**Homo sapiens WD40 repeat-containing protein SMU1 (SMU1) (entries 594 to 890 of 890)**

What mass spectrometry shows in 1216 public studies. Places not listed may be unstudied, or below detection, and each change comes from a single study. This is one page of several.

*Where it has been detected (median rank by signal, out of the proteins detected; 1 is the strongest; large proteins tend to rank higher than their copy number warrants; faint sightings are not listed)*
prostate cancer organoids | rank 2400 of 7100 (1 study)
SeAx cells | rank 1700 of 3500 (1 study)
OVSAHO cells | rank 2000 of 5000 (1 study)
umbilical cord blood | rank 1400 of 2200 (1 study)
exocrine pancreas parenchyma | rank 2200 of 5900 (1 study)
UPMM2 cells | rank 1600 of 3000 (1 study)
cortical neurons | rank 1400 of 2200 (1 study)
HCC1937 cells | rank 1900 of 4100 (1 study)
KMS-34 cells | rank 2000 of 4700 (1 study)
neutrophils | rank 1600 of 3100 (4 studies, 950 to 2700)
skull | rank 1900 of 4200 (2 studies, 1400 to 2400)
brain organoids (Homo sapiens with Oropouche virus) | rank 2100 of 5200 (1 study)
iPSC-derived midbrain dopaminergic neurons | rank 2400 of 6800 (2 studies, 2400 to 2500)
NIH:OVCAR-3 cells | rank 2100 of 4900 (1 study)
adrenal gland | rank 2400 of 6300 (3 studies, 2000 to 3900)
colon | rank 2000 of 4300 (4 studies, 1800 to 2700)
stem cell-derived cardiomyocyte aggregates | rank 1900 of 4000 (1 study)
myospheres | rank 1500 of 2500 (1 study)
HFFF2 cells | rank 2400 of 6700 (1 study)
NCI-H292 cells | rank 1400 of 2000 (1 study)
lung | rank 1900 of 4000 (8 studies, middle half 1700 to 2000)
AMO-1 cells | rank 1900 of 3900 (2 studies, 1800 to 2000)
intestinal organoid monolayers (Homo sapiens with microbial community) | rank 2400 of 6300 (1 study)
hCMEC/D3 cells | rank 2200 of 5500 (2 studies, 2100 to 2300)
myoblasts | rank 1800 of 3400 (1 study)
spleen | rank 1700 of 3200 (1 study)
OCI cells | rank 1600 of 2600 (1 study)
Mast97 cells | rank 2800 of 8700 (1 study)
NCH82 cells | rank 1600 of 2600 (1 study)
intestinal epithelial cell monolayers | rank 2300 of 5500 (1 study)
MKN cells | rank 1400 of 2200 (1 study)
bronchial epithelial cells (Homo sapiens with Severe acute respiratory syndrome-related coronavirus) | rank 2300 of 5400 (1 study)
RCC4 cells | rank 2400 of 6300 (1 study)
dental pulp stem cells | rank 2000 of 4400 (1 study)
cerebellum | rank 1900 of 3700 (4 studies, 1400 to 2200)
NUGC cells | rank 1500 of 2200 (1 study)
H4 neuroglioma cells | rank 1800 of 3500 (1 study)
dermal lymphatic endothelial cells | rank 2100 of 4600 (1 study)
differentiated neurons | rank 1800 of 3200 (1 study)
SK-N-SH cells (Homo sapiens with Severe acute respiratory syndrome coronavirus 2) | rank 2100 of 4600 (1 study)
kidney tubules | rank 2200 of 5000 (1 study)
pheochromocytoma cells | rank 1900 of 3600 (1 study)
teratoma | rank 1800 of 3400 (1 study)
HEL cells | rank 2300 of 5500 (1 study)
esophageal epithelium | rank 1600 of 2500 (1 study)
endometrium | rank 2000 of 4000 (1 study)
HFF-1 cells | rank 2200 of 4700 (4 studies, 1600 to 2300)
HK-2 cells (Homo sapiens with Severe acute respiratory syndrome coronavirus 2) | rank 2100 of 4300 (1 study)
mature monocyte-derived dendritic cells (Homo sapiens with human herpesvirus 2) | rank 2000 of 3800 (1 study)
gingival fibroblasts (Homo sapiens with Human alphaherpesvirus 1) | rank 2300 of 5200 (1 study)
liver | rank 2200 of 4800 (16 studies, middle half 1800 to 2700)
MAST109 cells | rank 3000 of 8700 (1 study)
colorectal adenoma | rank 2300 of 5200 (2 studies, 1800 to 2800)
brain | rank 2400 of 5700 (2 studies, 2000 to 2800)
PANC-1 and stellate cell co-culture | rank 1500 of 2200 (1 study)
HepaRG cells | rank 1500 of 2200 (1 study)
monocyte-derived mature dendritic cells | rank 2000 of 3900 (1 study)
KCNR cells | rank 3000 of 8700 (1 study)
glioblastoma tumor | rank 1800 of 3100 (1 study)
ascending colon | rank 1600 of 2300 (1 study)
mature monocyte-derived dendritic cells | rank 2000 of 3800 (1 study)
cytotrophoblast progenitor cells | rank 1800 of 2900 (1 study)
granulosa cells | rank 2100 of 4000 (4 studies, 1800 to 2100)
pancreatic stroma | rank 2400 of 5300 (1 study)
hepatocytes | rank 2200 of 4500 (5 studies, 2100 to 3000)
trigeminal ganglion | rank 1600 of 2300 (1 study)
ERα-CALUX cells | rank 2300 of 4700 (1 study)
liver spheroids | rank 2600 of 5900 (1 study)
melanoma tumor | rank 1700 of 2700 (1 study)
monocyte-derived mature dendritic cells (Homo sapiens with Human alphaherpesvirus 2) | rank 2100 of 3900 (1 study)
BeWo b30 cells | rank 2100 of 4000 (1 study)
iPSC-derived macrophages | rank 2500 of 5300 (3 studies, 2200 to 5500)
SQ20B cells | rank 2000 of 3200 (1 study)
cardiac fibroblasts | rank 1900 of 3200 (2 studies, 1700 to 2200)
exocrine pancreas | rank 2600 of 5800 (2 studies, 2000 to 3200)
OE19 cells | rank 2000 of 3200 (1 study)
bronchial epithelial cells | rank 2400 of 4600 (2 studies, 2200 to 2500)
alveolar type 2 epithelial cells | rank 1800 of 2600 (1 study)
kidney cortex | rank 2800 of 6200 (1 study)
fibroblasts (Homo sapiens with human cytomegalovirus) | rank 2900 of 6600 (1 study)
bronchial epithelial cells (Homo sapiens with Severe acute respiratory syndrome coronavirus 2) | rank 2600 of 5400 (1 study)
JSQ-3 cells | rank 2100 of 3300 (1 study)
circulating osteoprogenitor cells | rank 2000 of 2900 (1 study)
KURAMOCHI cells | rank 2600 of 5100 (1 study)
cardiac microtissue | rank 2100 of 3300 (1 study)
epidermis of skin equivalent | rank 2200 of 3700 (1 study)
coronary artery smooth muscle cells | rank 2400 of 4000 (1 study)
lung microvascular endothelial cells | rank 2500 of 4600 (1 study)
macrophages | rank 2300 of 3900 (1 study)
bone marrow mesenchymal progenitor cells | rank 2200 of 3500 (1 study)
olfactory mucosa | rank 2200 of 3300 (1 study)
hepatocyte spheroids | rank 2100 of 3100 (1 study)
right atrium | rank 2800 of 5300 (1 study)
placental villi | rank 2200 of 3200 (1 study)
nasal mucosa | rank 2400 of 4000 (1 study)
aortic valve | rank 2400 of 3800 (1 study)
placental villi (Homo sapiens with Zika virus) | rank 2200 of 3200 (1 study)
monocyte-derived mature dendritic cells (Homo sapiens with Human alphaherpesvirus 1) | rank 2400 of 3900 (1 study)
CaOV3 cells | rank 2800 of 5000 (1 study)
primary hepatocytes | rank 2900 of 5400 (2 studies, 2700 to 3100)
heart | rank 2400 of 3600 (2 studies, 1900 to 2900)
skeletal muscle myotubes | rank 2300 of 3300 (1 study)
left ventricle | rank 3100 of 6200 (3 studies, 2900 to 3900)
carotid atherosclerotic plaque | rank 2700 of 4400 (1 study)
ileum | rank 2400 of 3500 (1 study)
mature monocyte-derived dendritic cells (Homo sapiens with human herpesvirus 1) | rank 2500 of 3800 (1 study)
left atrium | rank 2900 of 5300 (1 study)
white matter | rank 3400 of 6900 (1 study)
intracellular in epithelial cells (Pseudomonas aeruginosa with Homo sapiens) | rank 2700 of 4200 (1 study)
parietal cortex | rank 2500 of 3700 (1 study)
mammary epithelial and breast cancer cell lines | rank 2700 of 4300 (1 study)
perirhinal cortex | rank 2900 of 4900 (1 study)
bone marrow mesenchymal stromal cells | rank 3200 of 5800 (1 study)
soleus muscle | rank 2500 of 3600 (1 study)
entorhinal cortex | rank 3000 of 4800 (1 study)
frontal cortex | rank 2700 of 4100 (3 studies, 2400 to 3200)
occipital cortex | rank 2600 of 3800 (1 study)
synovial fibroblasts | rank 3400 of 6000 (1 study)
myocardium | rank 3400 of 6000 (1 study)
rectal cancer | rank 2800 of 4000 (1 study)
urinary bladder | rank 3000 of 4600 (1 study)
interventricular septum | rank 3300 of 5400 (1 study)
CA1 region of hippocampus | rank 3300 of 5300 (1 study)
hippocampus | rank 3300 of 5000 (2 studies, 3100 to 3500)
cerebral cortex | rank 3600 of 5600 (3 studies, 2500 to 3700)
blastocyst | rank 3900 of 5800 (1 study)

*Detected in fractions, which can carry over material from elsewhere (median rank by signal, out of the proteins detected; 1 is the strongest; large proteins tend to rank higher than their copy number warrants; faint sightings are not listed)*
HAP1 cells, nucleus | rank 120 of 2400 (1 study)
HEK293F cells, nucleus | rank 230 of 5100 (1 study)
HEK293 cells, chromatin | rank 230 of 4500 (1 study)
U2OS cells, chromatin | rank 210 of 3600 (2 studies, 89 to 330)
RPE1 cells, chromatin | rank 270 of 4600 (1 study)
HEK293 cells, Sarkosyl-soluble fraction | rank 250 of 3300 (1 study)
IMR-90 cells, insoluble fraction | rank 390 of 7300 (1 study)
KBM-7 cells, chromatin | rank 290 of 3200 (1 study)
HCT116 cells, nucleus | rank 310 of 3100 (4 studies, 160 to 650)
Jurkat cells, nucleus | rank 270 of 1900 (1 study)
naive pluripotent stem cells, chromatin | rank 470 of 5600 (1 study)
Huh7 cells, nucleus | rank 430 of 4200 (1 study)
REH cells, nucleus | rank 240 of 1400 (1 study)
HEK293 cells, nucleus | rank 260 of 1200 (1 study)
MDA-MB-231 cells, nucleus | rank 510 of 4600 (1 study)
BLaER1 cells, chromatin | rank 520 of 4800 (1 study)
U2OS cells, nucleus | rank 360 of 2300 (2 studies, 360 to 370)
HL-60 cells, nucleus | rank 280 of 1300 (1 study)
foreskin fibroblasts, nucleus | rank 550 of 4500 (1 study)
SU-DHL-5 cells, chromatin | rank 480 of 3400 (1 study)
HEK293 cells, nucleoplasm | rank 540 of 3700 (2 studies, 480 to 600)
iPSC-derived cardiac fibroblast matrix, decellularized extracellular matrix | rank 670 of 5700 (1 study)
BEAS-2B cells, nucleus | rank 530 of 3600 (1 study)
fibroblasts, nucleus (Homo sapiens with Murine respirovirus) | rank 750 of 6600 (1 study)
fibroblasts, nucleus | rank 760 of 6600 (1 study)
K562 cells, NP-40-soluble fraction | rank 690 of 5400 (1 study)
HEK293T cells, microsomes | rank 870 of 6400 (1 study)
A549 cells, nucleus | rank 430 of 1500 (1 study)
kidney organoids, cellular fraction | rank 710 of 4100 (1 study)
rhabdomyosarcoma cells, membranes | rank 820 of 4500 (1 study)
kidney organoids, extracellular matrix | rank 730 of 3500 (1 study)
glioblastoma cells, mitochondria-associated membranes | rank 1100 of 7500 (1 study)
brain microvascular endothelial cells, extracellular vesicles | rank 690 of 2900 (1 study)
PC-3 cells, membranes | rank 990 of 4600 (1 study)
Jurkat cells, extracellular vesicles | rank 970 of 4100 (2 studies, 860 to 1100)
pancreatic cancer cell lines, nucleus | rank 840 of 2800 (1 study)
retina, RIPA buffer extract | rank 1100 of 4600 (1 study)
engineered vascular tissue, ECM-enriched extract (guanidine) | rank 1500 of 7800 (1 study)
pancreatic cancer cell lines, culture medium | rank 1100 of 4100 (1 study)
A549 cells, early endosomes (Homo sapiens with Influenza A virus) | rank 1600 of 7400 (1 study)
engineered vascular tissue, soluble extract | rank 1700 of 8100 (1 study)
NGP cells, plasma membrane | rank 1500 of 5500 (1 study)
cerebral cortex, microvessels | rank 1600 of 6100 (1 study)
A549 cells, late endosomes (Homo sapiens with Influenza A virus) | rank 2100 of 7200 (1 study)

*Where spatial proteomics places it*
nucleus | U2OS cells, NCI-H1975 cells, NCI-H2009 cells, NCI-H727 cells, Flp-In 293 cells, HEK293 cells, SGBS adipocytes, SGBS preadipocytes, THP-1 cells, iNeurons, CFBE41o- cells

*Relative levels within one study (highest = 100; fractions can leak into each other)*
embryoid bodies 100, induced pluripotent stem cells 85, foreskin fibroblasts 51
KYSE-270 cells 100, SU.86.86 cells 53, COR-L24 cells 40, TT cells 34
2102Ep cells 100, embryonic stem cells 86, foreskin fibroblasts 24
induced pluripotent stem cells 100, iPSC-derived endothelial cells 32, HUVEC 21
pelvis 100, vertebra 66, skull 49
stromal vascular fraction 100, white adipose tissue 41, adipocytes 29
HEK293T cells 100, HCT116 cells 94, U2OS cells 68, RPE1 cells 56
SK-MEL-2 cells 100, Jurkat cells 92, BLM cells 91, MCF7 cells 73, down to SK-MEL-147 cells 50
HPAC cells 100, Panc 10.05 cells 100, MIA PaCa-2 cells 76, PANC-1 cells 54, down to SW1990 cells 38
NCI-H23 cells culture medium 100, NCI-H1975 cells culture medium 66, NCI-H1437 cells culture medium 49
fractions of neural stem cells: nucleus 100, whole 35, cytosol 29
fractions of HEK293T cells: microsomes 100, whole 88, REEP5-positive ER membrane vesicles 51
fractions of HEK293T cells: microsomes 100, whole 88, SEC61b-positive ER membrane vesicles 40

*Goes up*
human A549 cells; NS1 G184R vs NS1 G184 virus (F103/M106 background): 1.7× (n=6)
sorted CD14++CD16- classical blood monocytes of adults; ARDS vs healthy control: 5.6× (n=4)
colorectal adenocarcinoma tissue of colorectal cancer patients vs colonic mucosa of colorectal cancer patients; colorectal adenocarcinoma vs matched benign colonic mucosa: 1.6× (n=15)
human HEK293T cells; MG132 vs DMSO in cysteine-free medium: 2.3× (n=4)
human HEK293T cells; MLN4924 vs DMSO in cysteine-free medium: 1.7× (n=4)
human induced pluripotent stem cells 201B7 vs human dermal fibroblasts HDF1388 in culture; iPSC 201B7 vs parental dermal fibroblasts: 2.9× (n=3)
infrarenal abdominal aorta tissue from human adults; aneurysm tissue without thrombus vs control aorta: 1.9× (n=5)
human NGN3-inducible iPSC-derived neurons (NGN3m line) differentiated in culture; day 5 vs day 0 of doxycycline-induced NGN3 differentiation: 1.6× (n=3)
human Ff-I01 iPSCs differentiated into hepatocyte-like cells in 2D culture; day 7 of differentiation vs day 0 iPSCs: 1.4× (n=3)
liver tissue from patients with hepatocellular carcinoma; hepatocellular carcinoma tumor vs adjacent non-tumor tissue: 1.7× (n=124)
formalin-fixed paraffin-embedded liver tissue from patients with hepatocellular carcinoma; lymphocyte-rich hepatocellular carcinoma vs adjacent normal tissue: 1.5× (n=13)
early-stage non-small cell lung cancer tumours; large cell neuroendocrine carcinoma vs adenocarcinoma: 1.3× (n=10)
extracellular vesicles secreted by human MOLM-14 acute myeloid leukemia cells; 100 nM crenolanib vs DMSO control: 1.3× (n=3)
primary human myotubes differentiated in culture from skeletal muscle myoblasts in serum-free medium; day 10 vs day 1 of differentiation, without IGF1: 1.8× (n=4)
primary human myotubes differentiated in culture from skeletal muscle myoblasts in serum-free medium; day 10 vs day 1 of differentiation, with IGF1: 2.6× (n=4)
human neuroblastoma cells; CREB knockdown vs control: 2.8× (n=3)
formalin-fixed paraffin-embedded pancreas tissue from people; pancreatoblastoma vs normal: 1.6× (n=9)
patient-derived SU-DIPGXIII diffuse midline glioma cells; FB23-2 (8 µM, 24 h) vs DMSO: 1.5× (n=3)
culture supernatant of human THP-1 cells; TNF plus cycloheximide (24 h) vs before treatment: 3.5× (n=4)
chromatin fraction of human U2OS cells; H2O2 (60 min) vs untreated: 1.7× (n=4)
culture supernatant of human U937 cells; TNF plus Smac mimetic plus IDN-6556 (3 h) vs untreated: 2.3× (n=4)
culture supernatant of human U937 cells; TNF plus Smac mimetic (7 h) vs untreated: 4.1× (n=4)
culture supernatant of human U937 cells; TNF plus Smac mimetic plus IDN-6556 (7 h) vs untreated: 4.1× (n=4)

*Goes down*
human A549 cells; PR8 virus with NS1 F103/M106 infection vs mock: 1.6× (n=6)
human A549-ACE2 cells; SARS-CoV-2 infection (24 h) vs uninfected: 1.3× (n=2)
primary B cells isolated from human peripheral blood and cultured; EBV infection (7 days) vs uninfected: 1.4× (n=3)
primary B cells isolated from human peripheral blood and cultured; EBV infection (14 days) vs uninfected: 1.5× (n=3)
primary B cells isolated from human peripheral blood and cultured; EBV infection (28 days) vs uninfected: 1.5× (n=3)
chromatin fraction of human BLaER1 cells; 24 h after induction vs uninduced, both DMSO vehicle: 1.5× (n=3)
brain organoids derived from human induced pluripotent stem cells; prototypic OROV BeAn infection vs mock: 1.9× (n=3)
brain organoids derived from human induced pluripotent stem cells; novel reassortant OROV infection vs mock: 1.9× (n=3)
human BxPC-3 pancreatic ductal adenocarcinoma cells; RS-35d (20 µM, 24 h) vs DMSO vehicle: 2.4× (n=3)
human Calu-3 cells; SARS-CoV-2 infection (24 h) vs mock: 1.4× (n=3)
chronically stimulated human primary CD8+ T cells expanded in culture; TWS119 (7 µmol/L) vs DMSO: 1.9× (n=3)
10-week cortical organoids differentiated from human induced pluripotent stem cells vs human induced pluripotent stem cells (UCLiOO017-A-1 line); cortical organoids (BrainPhys medium) vs undifferentiated iPSCs: 2.2× (n=3)
human gingival fibroblasts cultured in vitro; HSV-1 infection 48 h vs 0 h: 1.6× (n=3)
human HEK293T cells; OX40L overexpression vs wild type: 2.1× (n=4)
lysosomes purified from human HEK293T cells; LYSET knockout vs wild type: 2.3× (n=3)
human induced pluripotent stem cells undergoing hepatogenic differentiation; day 12 of hepatogenic differentiation vs day 0 undifferentiated: 2.4× (n=4)
human induced pluripotent stem cells undergoing hepatogenic differentiation; day 12 of HC3X differentiation vs day 0 undifferentiated: 2.5× (n=4)
human induced pluripotent stem cells undergoing hepatogenic differentiation; day 20 of HC3X differentiation vs day 0 undifferentiated: 2.9× (n=4)
secreted proteins in serum-free conditioned medium of human HS-5 bone marrow stromal cells; LYN knockout vs wild type: quantified only in LYN WT (n=3)
human HT-1080 fibrosarcoma cells; miR-940 overexpression vs control pre-miR transfection: 1.6× (n=4)
human HT-29 colorectal adenocarcinoma cells; 25 µM mitragynine (24 h) vs DMSO vehicle: 1.6× (n=5)
human HT-29 colorectal adenocarcinoma cells; 50 µM mitragynine (24 h) vs DMSO vehicle: 1.9× (n=5)
human hTERT RPE-1 retinal pigment epithelial cells; ionizing radiation-induced senescence vs proliferating cells: 2.5× (n=4)
human imBMEP-A immortalized bone marrow erythroid progenitor cells; day 7 vs day 0 of differentiation: 2.2× (n=8)
proliferative early-passage human IMR90 lung fibroblasts; Inflachromene (5 days) vs untreated: 1.5× (n=3)
human hiPSC-derived Ngn2-induced neurons vs human hiPSCs; Ngn2-induced neurons (18 days) vs hiPSCs: 2.4× (n=2)
H9 human embryonic stem cells differentiating into induced neurons by NGN2 induction; day 2 vs day 0 of neuronal differentiation: 1.3× (n=2)
H9 human embryonic stem cells differentiating into induced neurons by NGN2 induction; day 8 vs day 0 of neuronal differentiation: 1.5× (n=2)
H9 human embryonic stem cells differentiating into induced neurons by NGN2 induction; day 10 vs day 0 of neuronal differentiation: 1.4× (n=2)
human iPSC-derived NGN2-induced glial-free excitatory neurons (igNeurons) differentiated from iPSCs; 9 days of differentiation vs undifferentiated iPSCs: 1.6× (n=3)
human iPSC-derived NGN2-induced glial-free excitatory neurons (igNeurons) differentiated from iPSCs; day 40 neurons vs undifferentiated iPSCs: 4.2× (n=3)
human iPSC-derived cells carrying doxycycline-inducible NGN2, cultured feeder-free; day 7 of neuronal induction vs undifferentiated iPSCs: 1.7× (n=3)
human iPSC-derived cells carrying doxycycline-inducible NGN2, cultured feeder-free; day 14 of neuronal induction vs undifferentiated iPSCs: 1.9× (n=3)
human iPSC-derived cardiomyocytes; day 60 vs day 5 of maturation, cTnC D65A mutant: 2.9× (n=3)
human iPSC-derived endothelial cells vs human induced pluripotent stem cells; iPSC-derived endothelial cells (day 21) vs undifferentiated iPSCs: 2.6× (n=3)
human KOLF2.1J iPSCs differentiated into neurons in culture; day 14 of neuronal differentiation vs undifferentiated iPSCs: 1.5× (n=5)
human KOLF2.1J iPSCs differentiated into neurons in culture; day 21 of neuronal differentiation vs undifferentiated iPSCs: 1.7× (n=5)
human KOLF2.1J iPSCs differentiated into neurons in culture; day 28 of neuronal differentiation vs undifferentiated iPSCs: 1.8× (n=5)
human Ff-I01 iPSCs differentiated into hepatocyte-like cells in 2D culture; day 21 of differentiation vs day 0 iPSCs: 2× (n=3)
lysosomes isolated by Lyso-IP from human K562 CRISPRi cells (total lysosomal extract); MYLIP knockdown vs non-targeting control: 1.4× (n=3)
lysosomes isolated by Lyso-IP from human K562 CRISPRi cells (total lysosomal extract); ATP6V1E1 knockdown vs non-targeting control: 2.6× (n=3)
fresh-frozen tumour tissue from patients with liver or bile duct cancers; hepatocellular carcinoma vs intrahepatic cholangiocarcinoma on normal liver: 1.7× (n=6)
monocyte-derived myeloid cells from healthy human blood donors vs monocytes from healthy human blood donors; M1 macrophages vs monocytes: 2× (n=3)
monocyte-derived myeloid cells from healthy human blood donors vs monocytes from healthy human blood donors; M2 macrophages vs monocytes: 2× (n=3)
human MDA-MB-231 breast cancer cells; palbociclib (7 days) vs DMSO, in serum-containing medium: 2× (n=2)
human MDA-MB-231 breast cancer cells; palbociclib (7 days) vs DMSO, serum-free medium for the last 24 h: 1.7× (n=3)
serum-free culture medium of human MDA-MB-231 breast cancer cells; palbociclib (7 days) vs DMSO: 1.6× (n=3)
WHO grade I meningioma tumour tissue from patients; formalin-fixed paraffin-embedded vs fresh frozen preservation: 1.5× (n=8)
human MO3.13 oligodendroglial cell line; PMA vs untreated: 1.6× (n=3)
neural progenitor cells differentiated from human induced pluripotent stem cells vs human induced pluripotent stem cells; neural progenitor cells vs pluripotent stem cells: 1.8× (n=6)
human high-grade serous ovarian cancer cells; MEK inhibitor (72 h) vs DMSO: 1.6× (n=3)
pancreatic cells differentiated in vitro from human embryonic stem cell line HUES8; day 59 duct-like organoids vs day 13 pancreatic progenitors: 1.4× (n=3)
human PaTu-8902 pancreatic cancer cells; 5 uM brequinar (7 days) vs DMSO: 1.4× (n=3)
human PC3 prostate cancer cells vs human RWPE-1 benign prostate epithelial cells; PC3 prostate cancer cells vs benign RWPE-1 cells, both in MEM: 1.6× (n=3)
human ReNcell neural stem cells differentiated into neurons; day 8 vs day 0 of neuronal induction, 2D culture: 1.4× (n=2)
human ReNcell neural stem cells differentiated into neurons; day 18 vs day 0 of neuronal induction, 2D culture: 1.6× (n=2)
human ReNcell neural stem cells differentiated into neurons; day 18 vs day 0 of neuronal induction, 3D culture: 1.3× (n=2)
human RPE1 cells arrested in G1 with palbociclib; palbociclib alone (enlarged) vs palbociclib plus Torin1 for 6 days: 1.3× (n=3)
human RPE1 cells arrested in G1 with palbociclib; enlarged cells vs contact-inhibited cells, both in palbociclib for 6 days: 1.3× (n=3)
human U251 glioblastoma cells under continuous temozolomide treatment; temozolomide for 6 days vs untreated: 2× (n=5)

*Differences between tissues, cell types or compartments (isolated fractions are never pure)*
Homo sapiens; embryonal carcinoma cells vs foreskin fibroblasts: 3.8× higher (n=3)
Homo sapiens; primary adipocytes vs stromal vascular fraction: 3.2× lower (n=7)
Homo sapiens; blood outgrowth endothelial cells vs umbilical vein endothelial cells, both untreated: 1.7× lower (n=3)
Homo sapiens CD4+ T cells; nucleus vs cytosol, resting cells: 5.4× higher (n=3)
cortical brain tissue of healthy adult humans; isolated cerebral vessels vs bulk cortical tissue: 7.7× higher (n=4)
Homo sapiens cultured cells; nucleus vs cytoplasm in mock-infected cells: 38× higher (n=4)
Homo sapiens; embryonic stem cells vs foreskin fibroblasts: 3.3× higher (n=3)
Homo sapiens; fibroblasts vs iPSCs: 1.5× lower (n=3)
Homo sapiens foreskin fibroblasts; nuclear vs cytoplasmic fraction, mock-infected: 19× higher (n=3)
Homo sapiens HEK293F cells; nuclear fraction vs cytoplasmic fraction: 49× higher (n=4)
Homo sapiens; HUVECs vs iPSCs: 3.5× lower (n=3)
Homo sapiens iPSC-derived cortical neurons; neurites vs somata, wild-type ZNF804A: 1.7× lower (n=5)
sorted cells of the IDH1-mutant astrocytoma-derived line LGG275 after growth factor withdrawal; CD44-negative GLAST-negative oligodendrocyte-like cells vs CD44-positive GLAST-positive astrocyte-like cells: 1.5× higher (n=3)
Homo sapiens; low-density vs normal-density neutrophils, both from G-CSF-treated donors: 2.3× higher (n=6)
Homo sapiens; MCF-7 vs HEK293 cells: 1.5× lower (n=3)
extracellular vesicles from human MDA-MB-231 breast cancer cells; MoVes vs small EVs: 3.6× lower (n=3)
Homo sapiens; monocytes vs CD8+ T cells: 2.1× lower (n=4)
human neural stem cells; nucleus vs whole cell input: 2.8× higher (n=4)
human neural stem cells; nucleus vs cytosol: 3.4× higher (n=4)
Homo sapiens; stroma vs tumor epithelium: 1.8× lower (n=15)
Homo sapiens; PC3 vs 22RV1 cells, both vehicle controls in full medium: 2.1× higher (n=2)
Homo sapiens; SCC-25 cells vs HSC-6 cells: 2× lower (n=3)
Homo sapiens; skull vs pelvis: 2× lower (n=15)
human SW620 colorectal cancer cells; small membrane-bound remnants vs cell lysate: quantified only in SW620 lysate (n=3)
Homo sapiens; whole adipose tissue vs stromal vascular fraction: 2.3× lower (n=7)

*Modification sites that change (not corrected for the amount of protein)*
K200 acetylation (Q2TAY7): human HAP1 cells; HDAC3 knockout with catalytically inactive HDAC3 vs wild type: 1.3× higher (n=3)
K337 acetylation (Q2TAY7): human HAP1 cells; HDAC3 knockout with catalytically inactive HDAC3 vs wild type: 1.4× higher (n=3)
K337 ubiquitination (diGly remnant on lysine) (Q2TAY7): human SH-SY5Y cells; CCNF knockout vs wild type: 1.6× lower (n=4)
S2 phosphorylation (Q2TAY7): human HepG2 cells; 10% serum (10 min) vs untreated: 4.2× lower (n=4)
S2 phosphorylation (Q2TAY7): human RPE1 epithelial cells; DYRK1B-SFB overexpression (doxycycline, 36 h) vs DYRK1B control line: 1.5× higher (n=2)